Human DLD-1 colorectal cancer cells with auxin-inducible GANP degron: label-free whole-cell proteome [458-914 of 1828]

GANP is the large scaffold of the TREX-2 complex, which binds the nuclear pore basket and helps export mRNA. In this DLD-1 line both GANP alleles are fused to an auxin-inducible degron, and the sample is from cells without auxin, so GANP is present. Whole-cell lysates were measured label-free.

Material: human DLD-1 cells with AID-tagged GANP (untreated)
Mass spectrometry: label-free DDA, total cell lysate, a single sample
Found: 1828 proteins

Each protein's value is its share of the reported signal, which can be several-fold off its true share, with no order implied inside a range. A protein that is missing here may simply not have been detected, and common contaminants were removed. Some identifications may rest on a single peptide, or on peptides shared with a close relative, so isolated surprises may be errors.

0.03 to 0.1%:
3-ketoacyl-CoA thiolase, peroxisomal (ACAA1)
Very long-chain specific acyl-CoA dehydrogenase, mitochondrial (ACADVL)
Apoptotic chromatin condensation inducer in the nucleus (ACIN1)
Apoptosis-inducing factor 1, mitochondrial (AIFM1)
Aminoacyl tRNA synthase complex-interacting multifunctional protein 1 (AIMP1)
AP-2 complex subunit beta (AP2B1)
Coatomer subunit delta (ARCN1)
Actin-related protein 2/3 complex subunit 3 (ARPC3)
Asparagine synthetase [glutamine-hydrolyzing] (ASNS)
V-type proton ATPase catalytic subunit A (ATP6V1A)
BAG family molecular chaperone regulator 2 (BAG2)
Large proline-rich protein BAG6 (BAG6)
Bcl-2-associated transcription factor 1 (BCLAF1)
CCHC-type zinc finger nucleic acid binding protein (CNBP)
Calponin-3 (CNN3)
Coatomer subunit beta (COPB1)
Coronin-1B (CORO1B)
Quinone oxidoreductase (CRYZ)
Cold shock domain-containing protein E1 (CSDE1)
NADH-cytochrome b5 reductase 3 (CYB5R3)
DAZ-associated protein 1 (DAZAP1)
Dynactin subunit 2 (DCTN2)
ATP-dependent RNA helicase DDX3X (DDX3X)
Probable ATP-dependent RNA helicase DDX46 (DDX46)
Protein DEK (DEK)
H/ACA ribonucleoprotein complex subunit DKC1 (DKC1)
Dihydrolipoyl dehydrogenase, mitochondrial (DLD)
Dihydrolipoyllysine-residue succinyltransferase component of 2-oxoglutarate dehydrogenase complex, mitochondrial (DLST)
DnaJ homolog subfamily B member 1 (DNAJB1)
Cytoplasmic dynein 1 intermediate chain 2 (DYNC1I2)
Eukaryotic translation initiation factor 2A (EIF2A)
Eukaryotic translation initiation factor 4 gamma 1 (EIF4G1)
Eukaryotic translation initiation factor 4 gamma 2 (EIF4G2)
Band 4.1-like protein 2 (EPB41L2)
Eukaryotic peptide chain release factor subunit 1 (ETF1)
Phenylalanine--tRNA ligase alpha subunit (FARSA)
Phenylalanine--tRNA ligase beta subunit (FARSB)
Peptidyl-prolyl cis-trans isomerase FKBP3 (FKBP3)
Far upstream element-binding protein 3 (FUBP3)
Eukaryotic peptide chain release factor GTP-binding subunit ERF3A (GSPT1)
Hydroxyacyl-coenzyme A dehydrogenase, mitochondrial (HADH)
Trifunctional enzyme subunit beta, mitochondrial (HADHB)
Hepatoma-derived growth factor (HDGF)
High mobility group protein HMG-I/HMG-Y (HMGA1)
High mobility group protein B3 (HMGB3)
E3 ubiquitin-protein ligase HUWE1 (HUWE1)
Inverted formin-2 (INF2)
Integrin alpha-6 (ITGA6)
Kinesin-1 heavy chain (KIF5B)
Kinectin (KTN1)
LIM domain and actin-binding protein 1 (LIMA1)
Protein ERGIC-53 (LMAN1)
NAD-dependent malic enzyme, mitochondrial (ME2)
Exosome RNA helicase MTR4 (MTREX)
Protein Niban 2 (NIBAN2)
Nucleolar protein 58 (NOP58)
RNA cytosine C(5)-methyltransferase NSUN2 (NSUN2)
Cleavage and polyadenylation specificity factor subunit 5 (NUDT21)
Polyadenylate-binding protein 1 (PABPC1)
Polyadenylate-binding protein 4 (PABPC4)
ATP-dependent 6-phosphofructokinase, platelet type (PFKP)
Peptidyl-prolyl cis-trans isomerase D (PPID)
Serine/threonine-protein phosphatase PP1-beta catalytic subunit (PPP1CB)
Protein arginine N-methyltransferase 1 (PRMT1)
Proteasome subunit alpha type-7 (PSMA7)
26S proteasome regulatory subunit 4 (PSMC1)
26S proteasome non-ATPase regulatory subunit 4 (PSMD4)
RNA-binding protein Raly (RALY)
Histone-binding protein RBBP4 (RBBP4)
Replication protein A 70 kDa DNA-binding subunit (RPA1)
Large ribosomal subunit protein eL21 (RPL21)
Small ribosomal subunit protein uS12 (RPS23)
Ubiquitin-ribosomal protein eS31 fusion protein (RPS27A)
Small ribosomal subunit protein eS28 (RPS28)
SAP domain-containing ribonucleoprotein (SARNP)
Splicing factor 3A subunit 3 (SF3A3)
Splicing factor 3B subunit 2 (SF3B2)
S-phase kinase-associated protein 1 (SKP1)
Structural maintenance of chromosomes protein 1A (SMC1A)
Structural maintenance of chromosomes protein 4 (SMC4)
Structural maintenance of chromosomes flexible hinge domain-containing protein 1 (SMCHD1)
Small nuclear ribonucleoprotein Sm D3 (SNRPD3)
Small nuclear ribonucleoprotein F (SNRPF)
Signal recognition particle 14 kDa protein (SRP14)
Serine/arginine-rich splicing factor 9 (SRSF9)
Translocon-associated protein subunit delta (SSR4)
Treacle protein (TCOF1)
Tight junction protein 2 (TJP2)
DNA topoisomerase 1 (TOP1)
DNA topoisomerase 2-alpha (TOP2A)
Nucleoprotein TPR (TPR)
SUMO-conjugating enzyme UBC9 (UBE2I)
Regulator of nonsense transcripts 1 (UPF1)
Vesicle-associated membrane protein-associated protein B/C (VAPB)

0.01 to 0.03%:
ATP-binding cassette sub-family D member 3 (ABCD3)
ATP-binding cassette sub-family F member 1 (ABCF1)
Actin-like protein 6A (ACTL6A)
Alpha-centractin (ACTR1A)
Alpha-adducin (ADD1)
Gamma-adducin (ADD3)
Proteasomal ubiquitin receptor ADRM1 (ADRM1)
Mitochondrial inner membrane m-AAA protease component AFG3L2 (AFG3L2)
Aminoacyl tRNA synthase complex-interacting multifunctional protein 2 (AIMP2)
Acidic leucine-rich nuclear phosphoprotein 32 family member E (ANP32E)
AP-1 complex subunit beta-1 (AP1B1)
AP-1 complex subunit gamma-1 (AP1G1)
AP-2 complex subunit alpha-1 (AP2A1)
AP-2 complex subunit alpha-2 (AP2A2)
AP-2 complex subunit mu (AP2M1)
Apoptosis inhibitor 5 (API5)
ADP-ribosylation factor 4 (ARF4)
AT-rich interactive domain-containing protein 1A (ARID1A)
Actin-related protein 2/3 complex subunit 1A (ARPC1A)
Actin-related protein 2/3 complex subunit 2 (ARPC2)
Actin-related protein 2/3 complex subunit 4 (ARPC4)
Actin-related protein 2/3 complex subunit 5 (ARPC5)
Aspartyl/asparaginyl beta-hydroxylase (ASPH)
ATPase family AAA domain-containing protein 3A (ATAD3A)
ATP synthase F(1) complex subunit delta, mitochondrial (ATP5F1D)
V-type proton ATPase subunit B, brain isoform (ATP6V1B2)
Ataxin-2-like protein (ATXN2L)
BAG family molecular chaperone regulator 3 (BAG3)
BRCA2 and CDKN1A-interacting protein (BCCIP)
Flavin reductase (NADPH) (BLVRB)
Ribosome biogenesis protein BOP1 (BOP1)
Ribosome biogenesis protein BRX1 homolog (BRIX1)
Mitotic checkpoint protein BUB3 (BUB3)
F-actin-capping protein subunit alpha-2 (CAPZA2)
Calpastatin (CAST)
Chromobox protein homolog 1 (CBX1)
Chromobox protein homolog 5 (CBX5)
Cell division cycle and apoptosis regulator protein 1 (CCAR1)
PAT complex subunit CCDC47 (CCDC47)
CD2-associated protein (CD2AP)
CD59 glycoprotein (CD59)
Cadherin-1 (CDH1)
Cyclin-dependent kinase 1 (CDK1)
CCAAT/enhancer-binding protein zeta (CEBPZ)
Cofilin-2 (CFL2)
MICOS complex subunit MIC19 (CHCHD3)
Chromodomain-helicase-DNA-binding protein 4 (CHD4)
Calcium homeostasis endoplasmic reticulum protein (CHERP)
Chromatin target of PRMT1 protein (CHTOP)
Cold-inducible RNA-binding protein (CIRBP)
Cytoskeleton-associated protein 5 (CKAP5)
ATP-dependent clpX-like chaperone, mitochondrial (CLPX)
Clathrin light chain A (CLTA)
2',3'-cyclic-nucleotide 3'-phosphodiesterase (CNP)
Procollagen galactosyltransferase 1 (COLGALT1)
Coatomer subunit beta' (COPB2)
Coatomer subunit gamma-1 (COPG1)
Coronin-1A (CORO1A)
Casein kinase II subunit beta (CSNK2B)
Cysteine and glycine-rich protein 1 (CSRP1)
Cleavage stimulation factor subunit 2 (CSTF2)
Cullin-3 (CUL3)
Drebrin-like protein (DBNL)
Dynactin subunit 1 (DCTN1)
ATP-dependent RNA helicase DDX18 (DDX18)
ATP-dependent RNA helicase DDX39A (DDX39A)
ATP-dependent RNA helicase DDX42 (DDX42)
Probable ATP-dependent RNA helicase DDX6 (DDX6)
2,4-dienoyl-CoA reductase [(3E)-enoyl-CoA-producing], mitochondrial (DECR1)
7-dehydrocholesterol reductase (DHCR7)
Protein diaphanous homolog 1 (DIAPH1)
Exosome complex exonuclease RRP44 (DIS3)
Dihydrolipoyllysine-residue acetyltransferase component of pyruvate dehydrogenase complex, mitochondrial (DLAT)
DnaJ homolog subfamily A member 2 (DNAJA2)
DnaJ homolog subfamily A member 3, mitochondrial (DNAJA3)
DnaJ homolog subfamily B member 11 (DNAJB11)
DnaJ homolog subfamily C member 8 (DNAJC8)
DnaJ homolog subfamily C member 9 (DNAJC9)
Dynamin-1-like protein (DNM1L)
Protein dpy-30 homolog (DPY30)
Dihydropyrimidinase-related protein 3 (DPYSL3)
Developmentally-regulated GTP-binding protein 1 (DRG1)
Cytoplasmic dynein 1 light intermediate chain 1 (DYNC1LI1)
Dynein light chain 1, cytoplasmic (DYNLL1)
Probable rRNA-processing protein EBP2 (EBNA1BP2)
Enhancer of mRNA-decapping protein 4 (EDC4)
Endothelial differentiation-related factor 1 (EDF1)
Early endosome antigen 1 (EEA1)
Eukaryotic translation elongation factor 1 epsilon-1 (EEF1E1)
Interferon-induced, double-stranded RNA-activated protein kinase (EIF2AK2)
Eukaryotic translation initiation factor 2 subunit 3 (EIF2S3)
Eukaryotic translation initiation factor 3 subunit G (EIF3G)
Eukaryotic translation initiation factor 3 subunit J (EIF3J)
Eukaryotic translation initiation factor 4H (EIF4H)
Eukaryotic translation initiation factor 5A-1 (EIF5A)
Zinc phosphodiesterase ELAC protein 2 (ELAC2)
Elongin-B (ELOB)
Elongin-C (ELOC)
ER membrane protein complex subunit 1 (EMC1)
Emerin (EMD)
Ribosomal RNA small subunit methyltransferase NEP1 (EMG1)
RNA-binding protein EWS (EWSR1)
Junctional adhesion molecule A (F11R)
Protein FAM98B (FAM98B)
Flap endonuclease 1 (FEN1)
Four and a half LIM domains protein 2 (FHL2)
Protein flightless-1 homolog (FLII)
Fascin (FSCN1)
pre-rRNA 2'-O-ribose RNA methyltransferase FTSJ3 (FTSJ3)
RNA-binding protein FXR1 (FXR1)
Ras GTPase-activating protein-binding protein 2 (G3BP2)
Gamma-glutamyl hydrolase (GGH)
Guanine nucleotide-binding protein G(i) subunit alpha-3 (GNAI3)
Guanine nucleotide-binding protein G(I)/G(S)/G(T) subunit beta-2 (GNB2)
Guanine nucleotide-binding protein-like 3 (GNL3)
Glutamate-rich WD repeat-containing protein 1 (GRWD1)
Gelsolin (GSN)
General transcription factor II-I (GTF2I)
Histone H1.3 (H1-3)
Histidine--tRNA ligase, cytoplasmic (HARS1)
Host cell factor 1 (HCFC1)
HEAT repeat-containing protein 1 (HEATR1)
Beta-hexosaminidase subunit beta (HEXB)
Heterogeneous nuclear ribonucleoprotein H2 (HNRNPH2)
Heterogeneous nuclear ribonucleoprotein R (HNRNPR)
Heterogeneous nuclear ribonucleoprotein U-like protein 1 (HNRNPUL1)
Hydroxysteroid dehydrogenase-like protein 2 (HSDL2)
Heat shock 70 kDa protein 14 (HSPA14)
Cation-independent mannose-6-phosphate receptor (IGF2R)
Scaffold protein ILK (ILK)
Integrin-linked kinase-associated serine/threonine phosphatase 2C (ILKAP)
Importin-4 (IPO4)
Ras GTPase-activating-like protein IQGAP1 (IQGAP1)
Integrin alpha-V (ITGAV)
Jupiter microtubule associated homolog 2 (JPT2)
Importin subunit alpha-4 (KPNA3)
Importin subunit alpha-3 (KPNA4)
Ladinin-1 (LAD1)
Leucine--tRNA ligase, cytoplasmic (LARS1)
Delta(14)-sterol reductase LBR (LBR)
Galectin-3-binding protein (LGALS3BP)
DNA ligase 1 (LIG1)
Vesicular integral-membrane protein VIP36 (LMAN2)
LIM domain only protein 7 (LMO7)
Leucine-rich repeat-containing protein 47 (LRRC47)
Lipolysis-stimulated lipoprotein receptor (LSR)
Putative RNA-binding protein Luc7-like 2 (LUC7L2)
Dolichyl-diphosphooligosaccharide--protein glycosyltransferase subunit MAGT1 (MAGT1)
Methionine aminopeptidase 1 (METAP1)
Methionine aminopeptidase 2 (METAP2)
Mannosyl-oligosaccharide glucosidase (MOGS)
mRNA turnover protein 4 homolog (MRTO4)
DNA mismatch repair protein Msh2 (MSH2)
Monofunctional C1-tetrahydrofolate synthase, mitochondrial (MTHFD1L)
Bifunctional methylenetetrahydrofolate dehydrogenase/cyclohydrolase, mitochondrial (MTHFD2)
Major vault protein (MVP)
Myb-binding protein 1A (MYBBP1A)
Unconventional myosin-Ib (MYO1B)
Unconventional myosin-VI (MYO6)
Condensin complex subunit 1 (NCAPD2)
Condensin complex subunit 3 (NCAPG)
Condensin complex subunit 2 (NCAPH)
Nuclear cap-binding protein subunit 1 (NCBP1)
Nck-associated protein 1 (NCKAP1)
NADH-ubiquinone oxidoreductase 75 kDa subunit, mitochondrial (NDUFS1)
NADH dehydrogenase [ubiquinone] flavoprotein 1, mitochondrial (NDUFV1)
Ubiquitin-like protein NEDD8 (NEDD8)
Na(+)/H(+) exchange regulatory cofactor NHE-RF1 (NHERF1)
60S ribosome subunit biogenesis protein NIP7 homolog (NIP7)
Glycylpeptide N-tetradecanoyltransferase 1 (NMT1)
Nucleolar complex protein 2 homolog (NOC2L)
28S rRNA (cytosine(4447)-C(5))-methyltransferase (NOP2)
Nucleolar protein 56 (NOP56)
Nucleoplasmin-3 (NPM3)
Vesicle-fusing ATPase (NSF)
NSFL1 cofactor p47 (NSFL1C)
5'-nucleotidase (NT5E)
Nuclear mitotic apparatus protein 1 (NUMA1)
Nuclear pore complex protein Nup155 (NUP155)
Nuclear pore complex protein Nup205 (NUP205)
Nuclear pore membrane glycoprotein 210 (NUP210)
Nuclear pore complex protein Nup50 (NUP50)
Nuclear pore complex protein Nup93 (NUP93)
2-oxoglutarate dehydrogenase complex component E1 (OGDH)
Prolyl 4-hydroxylase subunit alpha-1 (P4HA1)
Polyadenylate-binding protein 2 (PABPN1)
Serine/threonine-protein kinase PAK 2 (PAK2)
28 kDa heat- and acid-stable phosphoprotein (PDAP1)
Pyruvate dehydrogenase E1 component subunit beta, mitochondrial (PDHB)
Pescadillo homolog (PES1)
Prefoldin subunit 2 (PFDN2)
ATP-dependent 6-phosphofructokinase, liver type (PFKL)
Serine/threonine-protein phosphatase PGAM5, mitochondrial (PGAM5)
Plakophilin-2 (PKP2)
Multifunctional procollagen lysine hydroxylase and glycosyltransferase LH3 (PLOD3)
Plastin-1 (PLS1)
Plastin-3 (PLS3)
Plexin-B2 (PLXNB2)
Pinin (PNN)
DNA-directed RNA polymerases I and III subunit RPAC1 (POLR1C)
DNA-directed RNA polymerase II subunit RPB1 (POLR2A)
DNA-directed RNA polymerase II subunit RPB2 (POLR2B)
Protein phosphatase 1G (PPM1G)
Serine/threonine-protein phosphatase 2A 55 kDa regulatory subunit B alpha isoform (PPP2R2A)
Polyglutamine-binding protein 1 (PQBP1)
cAMP-dependent protein kinase type I-alpha regulatory subunit (PRKAR1A)
cAMP-dependent protein kinase type II-alpha regulatory subunit (PRKAR2A)
Interferon-inducible double-stranded RNA-dependent protein kinase activator A (PRKRA)
U4/U6 small nuclear ribonucleoprotein Prp4 (PRPF4)
Pre-mRNA-processing factor 40 homolog A (PRPF40A)
Pre-mRNA-processing factor 6 (PRPF6)
Ribose-phosphate pyrophosphokinase 2 (PRPS2)
PC4 and SFRS1-interacting protein (PSIP1)
26S proteasome non-ATPase regulatory subunit 14 (PSMD14)
Paraspeckle component 1 (PSPC1)
Pyrroline-5-carboxylate reductase 1, mitochondrial (PYCR1)
Pyrroline-5-carboxylate reductase 2 (PYCR2)
Ras-related protein Rab-10 (RAB10)
Ras-related protein Rab-1B (RAB1B)
Ras-related protein Rab-2A (RAB2A)
DNA repair protein RAD50 (RAD50)
mRNA export factor RAE1 (RAE1)
E3 SUMO-protein ligase RanBP2 (RANBP2)
Pre-mRNA-splicing factor RBM22 (RBM22)
RNA-binding protein 25 (RBM25)
RNA-binding protein 3 (RBM3)
RNA-binding protein 39 (RBM39)
RNA-binding protein 8A (RBM8A)
RNA-binding motif protein, X chromosome (RBMX)
Radixin (RDX)
ATP-dependent DNA helicase Q1 (RECQL)
Replication factor C subunit 2 (RFC2)
Replication factor C subunit 3 (RFC3)
Replication factor C subunit 4 (RFC4)
Transforming protein RhoA (RHOA)
RNA-binding protein with serine-rich domain 1 (RNPS1)
Rho-associated protein kinase 2 (ROCK2)
Replication protein A 32 kDa subunit (RPA2)
Replication protein A 14 kDa subunit (RPA3)
Ribosomal protein eL22-like (RPL22L1)
Large ribosomal subunit protein eL33 (RPL35A)
Large ribosomal subunit protein eL43 (RPL37A)
Small ribosomal subunit protein eS27 (RPS27)
Ribosomal RNA processing protein 1 homolog B (RRP1B)
Ras suppressor protein 1 (RSU1)
Scaffold attachment factor B1 (SAFB)
Histone deacetylase complex subunit SAP18 (SAP18)
Spliceosome associated factor 3, U4/U6 recycling protein (SART3)
Protein scribble homolog (SCRIB)
Protein transport protein Sec16A (SEC16A)
Protein transport protein Sec23A (SEC23A)
Protein transport protein Sec23B (SEC23B)
Protein transport protein Sec61 subunit beta (SEC61B)
Septin-11 (SEPTIN11)
SERPINE1 mRNA-binding protein 1 (SERBP1)
Splicing factor 3A subunit 2 (SF3A2)
Splicing factor 3B subunit 6 (SF3B6)
Sphingosine-1-phosphate lyase 1 (SGPL1)
Serine hydroxymethyltransferase, cytosolic (SHMT1)
Monocarboxylate transporter 1 (SLC16A1)
Large neutral amino acids transporter small subunit 1 (SLC7A5)
SWI/SNF-related matrix-associated actin-dependent regulator of chromatin subfamily A member 5 (SMARCA5)
SWI/SNF complex subunit SMARCC1 (SMARCC1)
Structural maintenance of chromosomes protein 3 (SMC3)
WD40 repeat-containing protein SMU1 (SMU1)
U5 small nuclear ribonucleoprotein 40 kDa protein (SNRNP40)
U1 small nuclear ribonucleoprotein 70 kDa (SNRNP70)
U2 small nuclear ribonucleoprotein A' (SNRPA1)
U1 small nuclear ribonucleoprotein C (SNRPC)
Small nuclear ribonucleoprotein Sm D1 (SNRPD1)
Small nuclear ribonucleoprotein E (SNRPE)
SNW domain-containing protein 1 (SNW1)
Sorting nexin-3 (SNX3)
Protein SON (SON)
Sequestosome-1 (SQSTM1)
Signal recognition particle subunit SRP72 (SRP72)
Signal recognition particle receptor subunit alpha (SRPRA)
Signal recognition particle receptor subunit beta (SRPRB)
Serine/arginine-rich splicing factor 10 (SRSF10)
Serine/arginine-rich splicing factor 11 (SRSF11)
Serine/arginine-rich splicing factor 2 (SRSF2)
Serine/arginine-rich splicing factor 5 (SRSF5)
Dolichyl-diphosphooligosaccharide--protein glycosyltransferase subunit STT3A (STT3A)
Dolichyl-diphosphooligosaccharide--protein glycosyltransferase subunit STT3B (STT3B)
E3 ubiquitin-protein ligase CHIP (STUB1)
Small ubiquitin-related modifier 2 (SUMO2)
Transcription elongation factor SPT5 (SUPT5H)
Transcription elongation factor SPT6 (SUPT6H)
Symplekin (SYMPK)
TATA-binding protein-associated factor 2N (TAF15)
F-box-like/WD repeat-containing protein TBL1XR1 (TBL1XR1)
Transducin beta-like protein 3 (TBL3)
Very-long-chain enoyl-CoA reductase (TECR)
Mitochondrial import inner membrane translocase subunit Tim13 (TIMM13)
Tight junction protein 1 (TJP1)
Transmembrane protein 43 (TMEM43)
Tropomodulin-3 (TMOD3)
Tensin-4 (TNS4)
Torsin-1A-interacting protein 1 (TOR1AIP1)
Transformer-2 protein homolog alpha (TRA2A)
E3 ubiquitin/ISG15 ligase TRIM25 (TRIM25)
Multifunctional methyltransferase subunit TRM112-like protein (TRMT112)
Tubulin alpha-4A chain (TUBA4A)
Tubulin beta-6 chain (TUBB6)
Twinfilin-1 (TWF1)
Twinfilin-2 (TWF2)
Alpha-taxilin (TXLNA)
Splicing factor U2AF 65 kDa subunit (U2AF2)
U2 snRNP-associated SURP motif-containing protein (U2SURP)
Ubiquitin-associated protein 2-like (UBAP2L)
E3 ubiquitin-protein ligase UBR4 (UBR4)
Ubiquitin carboxyl-terminal hydrolase isozyme L5 (UCHL5)
Ubiquitin carboxyl-terminal hydrolase 10 (USP10)
Vasodilator-stimulated phosphoprotein (VASP)
Ribosome biogenesis protein WDR12 (WDR12)
WD repeat-containing protein 5 (WDR5)
Methylosome protein WDR77 (WDR77)
Zinc finger CCCH domain-containing protein 14 (ZC3H14)
Zinc finger CCCH-type antiviral protein 1 (ZC3HAV1)
DBIRD complex subunit ZNF326 (ZNF326)
Zyxin (ZYX)

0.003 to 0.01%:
Beta-actin-like protein 2 (ACTBL2)
Actin-related protein 2/3 complex subunit 5-like protein (ARPC5L)
Endoplasmic reticulum transmembrane helix translocase (ATP13A1)
Pre-mRNA-splicing factor SPF27 (BCAS2)
Bystin (BYSL)
Clathrin light chain B (CLTB)
Cleavage and polyadenylation specificity factor subunit 7 (CPSF7)
Beta-catenin-like protein 1 (CTNNBL1)
Dynamin-2 (DNM2)
Deoxynucleotidyltransferase terminal-interacting protein 2 (DNTTIP2)
Eukaryotic translation initiation factor 4E (EIF4E)
PDZ domain-containing protein GIPC1 (GIPC1)
Very-long-chain (3R)-3-hydroxyacyl-CoA dehydratase 3 (HACD3)
Heterogeneous nuclear ribonucleoprotein L-like (HNRNPLL)
Heterochromatin protein 1-binding protein 3 (HP1BP3)
Insulin-like growth factor 2 mRNA-binding protein 3 (IGF2BP3)
DNA ligase 3 (LIG3)
Leucine-rich repeat flightless-interacting protein 1 (LRRFIP1)
Protein LSM12 (LSM12)
Methylcrotonoyl-CoA carboxylase beta chain, mitochondrial (MCCC2)
Protein LYRIC (MTDH)
Myosin-10 (MYH10)
RNA cytidine acetyltransferase (NAT10)
Nuclear receptor coactivator 5 (NCOA5)
NADH dehydrogenase [ubiquinone] iron-sulfur protein 6, mitochondrial (NDUFS6)
Nuclear pore complex protein Nup133 (NUP133)
Protein RRP5 homolog (PDCD11)
Proline-, glutamic acid- and leucine-rich protein 1 (PELP1)
DNA-directed RNA polymerases I, II, and III subunit RPABC1 (POLR2E)
Serine/threonine-protein phosphatase PP1-alpha catalytic subunit (PPP1CA)
Protein phosphatase 1 regulatory subunit 12A (PPP1R12A)
Rho-related GTP-binding protein RhoG (RHOG)
Small ribosomal subunit protein eS26 (RPS26)
Ribosome biogenesis regulatory protein homolog (RRS1)
Splicing factor 3B subunit 4 (SF3B4)
Electrogenic aspartate/glutamate antiporter SLC25A13, mitochondrial (SLC25A13)
SWI/SNF-related matrix-associated actin-dependent regulator of chromatin subfamily E member 1 (SMARCE1)
U2 small nuclear ribonucleoprotein B'' (SNRPB2)
Hsc70-interacting protein (ST13)
Nucleolar transcription factor 1 (UBTF)
WD repeat-containing protein 43 (WDR43)
BUB3-interacting and GLEBS motif-containing protein ZNF207 (ZNF207)